## Zymomonas mobilis trpF, N-(5'-phosphoribosyl)anthranilate isomerase

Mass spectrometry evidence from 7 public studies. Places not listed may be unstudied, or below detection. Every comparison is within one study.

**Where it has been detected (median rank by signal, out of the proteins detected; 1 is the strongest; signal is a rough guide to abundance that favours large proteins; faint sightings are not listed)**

  cultured cells	rank 780 of 1500 (7 studies, 630 to 840)

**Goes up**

  extracellular fraction (culture supernatant) of Zymomonas mobilis ZM4 expressing Caulobacter crescentus glycosyl hydrolase GH3; cellobiose-adapted growth vs glucose growth: 1.6x (n=3)
  extracellular fraction (culture supernatant) of Zymomonas mobilis ZM4 expressing Caulobacter crescentus glycosyl hydrolase GH3; sucrose-adapted growth vs glucose growth: 3.2x (n=3)

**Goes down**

  Zymomonas mobilis ZM4 cultures grown anaerobically; 100% hydrolysate vs minimal medium: 1.7x (n=3)